LOC100216904 – Chaperonin in Zea mays [B6T8U7]

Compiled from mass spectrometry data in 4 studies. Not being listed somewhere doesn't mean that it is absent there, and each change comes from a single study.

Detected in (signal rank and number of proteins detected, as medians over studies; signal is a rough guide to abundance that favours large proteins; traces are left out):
- leaf (Zea mays with Bipolaris maydis): rank 74 of 680 (1 study)
- leaf: rank 340 of 1500 (2 studies, 170 to 500)
- root: rank 1400 of 5200 (1 study)